# Oryza sativa OSJNBb0081B07.19 (Hsp70 binding protein)

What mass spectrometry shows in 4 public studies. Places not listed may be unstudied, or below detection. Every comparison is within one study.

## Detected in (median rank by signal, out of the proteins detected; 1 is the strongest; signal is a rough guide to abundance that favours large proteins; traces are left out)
- seedling: no. 2300 of 4200 (1 study)
- seed: no. 4000 of 6000 (1 study)
- leaf: no. 4800 of 7800 (3 studies, 2600 to 6600)